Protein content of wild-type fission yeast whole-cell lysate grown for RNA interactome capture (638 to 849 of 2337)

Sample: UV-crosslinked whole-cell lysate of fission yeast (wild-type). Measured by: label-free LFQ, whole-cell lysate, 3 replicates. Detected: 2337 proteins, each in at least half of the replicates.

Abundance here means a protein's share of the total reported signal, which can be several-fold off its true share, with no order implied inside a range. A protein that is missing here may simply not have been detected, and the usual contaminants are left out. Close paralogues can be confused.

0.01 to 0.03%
Gene	Protein id	Protein
alm1	Q9UTK5	Nucleoporin alm1
alo1	Q9HDX8	D-arabinono-1,4-lactone oxidase
anp1	O74745	Mannan polymerase II complex anp1 subunit
ape4	O36014	Aspartyl aminopeptidase 1
apt1	O42842	Adenine phosphoribosyltransferase
arg3	P31317	Ornithine carbamoyltransferase, mitochondrial
atp16	Q9P6R6	ATP synthase subunit delta, mitochondrial
bio2	O59778	Biotin synthase
bqt4	O60158	Bouquet formation protein 4
cao1	Q9P7F2	Copper amine oxidase 1
ccr1	P36587	NADPH--cytochrome P450 reductase
cdc4	Q09196	Myosin regulatory light chain cdc4
cdc42	Q01112	Cell division control protein 42 homolog
cfr1	Q92357	Cell fusion protein cfr1
cgs1	P36600	cAMP-dependent protein kinase regulatory subunit
coq5	P87230	2-methoxy-6-polyprenyl-1,4-benzoquinol methylase, mitochondrial
cox13	O74471	Cytochrome c oxidase subunit 13, mitochondrial
cyt1	O59680	Cytochrome c1, heme protein, mitochondrial
dbp2	P24782	ATP-dependent RNA helicase dbp2
def1	O43024	RNA polymerase II degradation factor 1
dis2	P13681	Serine/threonine-protein phosphatase PP1-1
eif3f	O43060	Eukaryotic translation initiation factor 3 subunit F
erg1	Q9C1W3	Squalene epoxidase erg1
erg11	Q09736	Lanosterol 14-alpha demethylase erg11
fhn1	O74333	Non-classical export protein 2 homolog
gpt1	Q09140	UDP-glucose:glycoprotein glucosyltransferase
grx3	Q9Y7N3	Monothiol glutaredoxin-3
gtb1	Q9USH8	Glucosidase 2 subunit beta
hem13	Q9UTE2	Probable oxygen-dependent coproporphyrinogen-III oxidase
hem2	P78974	Delta-aminolevulinic acid dehydratase
hpt1	O13917	Hypoxanthine-guanine phosphoribosyltransferase
hsp3106	Q10356	Glutathione-independent glyoxalase DJ-1
idh1	O13696	Isocitrate dehydrogenase [NAD] subunit 1, mitochondrial
idh2	Q9USP8	Isocitrate dehydrogenase [NAD] subunit 2, mitochondrial
ish1	Q9Y7X6	Stress response protein ish1
isn1	O14349	IMP-specific 5'-nucleotidase 1
isp7	P40902	Sexual differentiation process protein isp7
kap95	O13864	Importin subunit beta-1
lap2	O94544	Leucine aminopeptidase 2
leu1	P18869	3-isopropylmalate dehydrogenase
lsd90	A9ZLL8	Protein lsd90
mdm28	O13920	LETM1 domain-containing protein mdm28, mitochondrial
met11	O74927	Methylenetetrahydrofolate reductase 2
mlo1	O74871	Protein mlo1
mpd2	O36025	GYF domain-containing protein mpd2
mrt4	Q9USZ6	Ribosome assembly factor mrt4
mtd1	Q9P786	Methylenetetrahydrofolate dehydrogenase [NAD(+)]
mug166	O94664	Meiotically up-regulated gene 166 protein
npc2	Q9C0X9	Phosphatidylglycerol/phosphatidylinositol transfer protein
obp1	O94512	Oxysterol-binding protein-like protein 1
ofd1	Q11120	Prolyl 3,4-dihydroxylase ofd1
ogm1	O13898	Dolichyl-phosphate-mannose--protein mannosyltransferase 1
pdc1	O13892	Enhancer of mRNA-decapping protein 4-like protein pdc1
plb2	Q9UTH5	Probable lysophospholipase 2
plb3	O13857	Probable lysophospholipase 3
pup1	Q09841	Probable proteasome subunit beta type-2
pvg1	Q9UT27	Pyruvyl transferase 1
qcr7	O74533	Cytochrome b-c1 complex subunit 7
ret2	O74496	Coatomer subunit delta
rib4	Q9UUB1	6,7-dimethyl-8-ribityllumazine synthase
rip1	Q09154	Cytochrome b-c1 complex subunit Rieske, mitochondrial
rmt1	Q9URX7	Protein arginine N-methyltransferase 1
rmt3	O13648	Ribosomal protein arginine N-methyltransferase rmt3
rpc40	O94616	DNA-directed RNA polymerases I and III subunit RPAC1
rpl2401/rpl2402	Q92354	Large ribosomal subunit protein eL24A
rpl2801	P57728	Large ribosomal subunit protein uL15B
rpl3201	O42935	Large ribosomal subunit protein eL32B
rpn10	O94444	26S proteasome regulatory subunit rpn10
rpn11	P41878	26S proteasome regulatory subunit rpn11
rps1202	O74322	Small ribosomal subunit protein eS12B
rps1502	Q9UTQ6	Small ribosomal subunit protein uS19B
rps2401	O13784	Small ribosomal subunit protein eS24A
rps2601	Q9UT56	Small ribosomal subunit protein eS26A
rrt2	O74865	Diphthine methyltransferase
scs22	Q10484	Vesicle-associated membrane protein-associated protein scs22
sds22	P22194	Protein phosphatase 1 regulatory subunit SDS22
sds23	Q09826	Protein sds23/moc1
sec26	Q9UUF7	Coatomer subunit beta
skp1	Q9Y709	Suppressor of kinetochore protein 1
slm1	O94447	Cytoskeletal signaling protein slm1
snd1	Q9Y7U7	Staphylococcal nuclease domain-containing protein 1
snu13	O74690	13 kDa ribonucleoprotein-associated protein
SPAC1486.06	Q9UTK3	Probable nicotinate phosphoribosyltransferase
SPAC17H9.12c	O13809	Uncharacterized FAD-binding protein C17H9.12c
SPAC1805.02c	Q9UTH2	Probable electron transfer flavoprotein subunit beta
SPAC1F3.05	Q10410	Probable ADP-ribosylation factor-binding protein C1F3.05
SPAC20G8.04c	P87111	Probable electron transfer flavoprotein-ubiquinone oxidoreductase, mitochondrial
SPAC23A1.14c	O42851	Uncharacterized trans-sulfuration enzyme C23A1.14c
SPAC23C4.09c	O13929	Uncharacterized protein C23C4.09c
SPAC29E6.06c	Q09860	Probable cysteine--tRNA ligase
SPAC2E11.16c	O14081	Putative alpha,alpha-trehalose-phosphate synthase [UDP-forming] 106 kDa subunit
SPAC4G9.12	Q10242	Probable gluconokinase
SPAC4H3.01	Q10209	Uncharacterized J domain-containing protein C4H3.01
SPAC664.03	Q9US06	RNA polymerase II-associated protein 1 homolog
SPAC6B12.04c	O14209	Uncharacterized aminotransferase C6B12.04c
SPAC806.04c	Q9UT55	Damage-control phosphatase SPAC806.04c
SPBC11C11.06c	Q10195	Uncharacterized protein C11C11.06c
SPBC1271.14	O94346	Arginine biosynthesis bifunctional protein ArgJ, mitochondrial
SPBC12C2.11	Q09740	Probable glutamine--fructose-6-phosphate aminotransferase [isomerizing]
SPBC1539.07c	P78870	Probable S-(hydroxymethyl)glutathione dehydrogenase 1
SPBC18E5.01	O59681	Uncharacterized protein C18E5.01
SPBC216.03	Q9Y7K0	UPF0659 protein C216.03
SPBC30D10.14	O14359	Uncharacterized AIM2 family protein C30D10.14
SPBC365.01	Q9UUC2	CRAL-TRIO domain-containing protein C365.01
SPBC3D6.13c	P87178	Uncharacterized protein C3D6.13c
SPBC4F6.05c	O42707	L-type lectin-like domain-containing protein C4F6.05c
SPBC9B6.11c	Q9Y7M8	Probable RNA exonuclease C9B6.11c
SPBPB10D8.02c	Q9C0V7	Uncharacterized sulfatase PB10D8.02c
SPBPJ4664.04	Q96WV5	Putative coatomer subunit alpha
SPCC1620.08	O94415	Succinate--CoA ligase [ADP-forming] subunit beta, mitochondrial
SPCC1795.05c	O59771	Uridylate kinase
SPCC1827.02c	O74975	Probable choline-phosphate cytidylyltransferase
SPCC338.12	O74989	Uncharacterized protein C338.12
SPCC622.14	O94601	Uncharacterized protein C622.14
SPCC663.09c	Q7Z9I2	Uncharacterized oxidoreductase C663.09c
SPCC663.13c	O74519	Uncharacterized N-acetyltransferase C663.13c
SPCC736.13	O74959	Uncharacterized oxidoreductase C736.13
SPCC737.06c	O94246	Putative glutamate--cysteine ligase regulatory subunit
SPCC794.11c	P78813	ENTH domain-containing protein C794.11c
spm2	O74983	Ubiquitin-conjugating enzyme spm2
spt16	O94267	FACT complex subunit spt16
ste13	Q09181	Putative ATP-dependent RNA helicase ste13
str3	O94350	Cystathionine beta-lyase
tam13	G2TRQ0	Uncharacterized protein tam13
thi2	P40998	Thiamine thiazole synthase
tif32	O74760	Eukaryotic translation initiation factor 3 subunit A
tim13	Q10481	Mitochondrial import inner membrane translocase subunit tim13
tom20	O14225	Mitochondrial import receptor subunit tom20
tom22	O13813	Mitochondrial import receptor subunit tom22
tpp1	P78875	Trehalose-phosphatase
tpp2	Q9UT05	Tripeptidyl-peptidase 2 homolog
tub1	P04689	Tubulin alpha-2 chain
tup12	Q9UUG8	Transcriptional repressor tup12
txl1	Q9USR1	Thioredoxin-like protein 1
ubp12	O60079	Probable ubiquitin carboxyl-terminal hydrolase 12
ubr11	O13731	E3 ubiquitin-protein ligase ubr11
ubx3	Q9UT81	UBX domain-containing protein 3
ucp8	O94685	UBA domain-containing protein 8
vma13	O14265	V-type proton ATPase subunit H
vma8	O59823	V-type proton ATPase subunit D
vtc2	O13718	Vacuolar transporter chaperone complex subunit 2
yop1	Q9UU91	Protein yop1
zpr1	O13724	Zinc finger chaperone zpr1

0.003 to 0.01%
Symbol	Accession	Protein name
ach1	Q9UUJ9	Acetyl-CoA hydrolase
aro7	O13739	Chorismate mutase
bag102	O59739	BAG family molecular chaperone regulator 1B
csx1	O13759	RNA-binding post-transcriptional regulator csx1
cta1	P55306	Catalase
dlc1	Q9UTS6	Dynein light chain Tctex-type
dpm1	O14466	Dolichol-phosphate mannosyltransferase
fkbp39	O74191	FK506-binding protein 39 kDa
gas5	O13692	1,3-beta-glucanosyltransferase gas5
grx5	Q9HDW8	Monothiol glutaredoxin-5, mitochondrial
hem12	Q9USJ5	Uroporphyrinogen decarboxylase
hsp78	O74402	Heat shock protein 78, mitochondrial
imp2	Q10199	Septation protein imp2
kap104	O14089	Importin subunit beta-2
kes1	O74178	Protein kes1
lcb2	Q09925	Serine palmitoyltransferase 2
lub1	O94289	Ubiquitin homeostasis protein lub1
mef1	Q9USZ1	Elongation factor G, mitochondrial
met7	O74742	Probable folylpolyglutamate synthase
mri1	O60185	Methylthioribose-1-phosphate isomerase
mrps16	O43020	Small ribosomal subunit protein bS16m
mug134	P79058	mRNA stability protein mug134
mug138	O14077	Putative zinc protease mug138
nhp2	Q9P7H0	H/ACA ribonucleoprotein complex subunit nhp2
pcs60	O74976	Oxalate--CoA ligase
pmt3	O13351	Ubiquitin-like protein pmt3/smt3
prw1	O14021	RbAp48-related WD40 repeat-containing protein prw1
psp3	Q9UTS0	Subtilase-type proteinase psp3
psy1	Q9USH7	Syntaxin-like protein psy1
pup3	Q9Y7T8	Probable proteasome subunit beta type-3
rga8	Q09697	Rho-GTPase-activating protein 8
rpl4302	O94686	Large ribosomal subunit protein eL43B
rpn3	O42897	Probable 26S proteasome regulatory subunit rpn3
rps2501/rps2502	O74172	Small ribosomal subunit protein eS25B
rps3002/rps3001	P0CT63	Small ribosomal subunit protein eS30B
ryh1	P17608	GTP-binding protein ryh1
sey1	Q9UTE0	Protein sey1
sla1	O13736	Actin cytoskeleton-regulatory complex protein sla1
SPAC1F5.03c	Q10058	Putative oxidoreductase C1F5.03c
SPAC1F7.10	Q09921	Uncharacterized protein C1F7.10
SPAC25B8.10	Q9UTA8	Uncharacterized methyltransferase-like C25B8.10
SPAC27D7.02c	O42657	GRIP and coiled-coil domain-containing protein C27D7.02c
SPAC3G9.11c	O42873	Putative pyruvate decarboxylase C3G9.11c
SPBC119.03	O42898	Probable catechol O-methyltransferase 1
SPBC15D4.09c	O74314	Probable cystathionine gamma-synthase
SPBC26H8.11c	O74793	Uncharacterized protein C26H8.11c
SPBP35G2.12	Q9P791	Uncharacterized Nudix hydrolase P35G2.12
SPBP4H10.12	Q9P7D6	UPF0303 protein P4H10.12
SPCC1020.05	O59759	Uncharacterized protein C1020.05
SPCC553.02	O74940	Putative glutamine-dependent NAD(+) synthetase
SPCC63.14	Q9Y7U0	Uncharacterized protein C63.14
SPCC663.15c	O74521	Uncharacterized protein C663.15c
SPCC777.06c	O74545	Putative hydrolase C777.06c
SPCC830.10	Q9UU89	Inosine triphosphate pyrophosphatase
spn1	O36023	Septin homolog spn1
spn3	P48008	Septin homolog spn3
spo14	Q10659	Membrane glycoprotein spo14
srp1	Q10193	Pre-mRNA-splicing factor srp1
srp72	O59787	Signal recognition particle subunit srp72
sty1	Q09892	Mitogen-activated protein kinase sty1
svf1	Q09885	Ceramide-binding protein svf1
tfg3	O94436	Transcription initiation factor TFIID subunit 14
thr1	O43056	Homoserine kinase
tif225	P56287	Translation initiation factor eIF2B subunit epsilon
tif451	P78954	Eukaryotic translation initiation factor 4E-1
tom40	O13656	Probable mitochondrial import receptor subunit tom40
tum1	Q9USJ1	Probable 3-mercaptopyruvate sulfurtransferase
ubc13	O13685	Ubiquitin-conjugating enzyme E2 13
ubp14	Q11119	Ubiquitin carboxyl-terminal hydrolase 14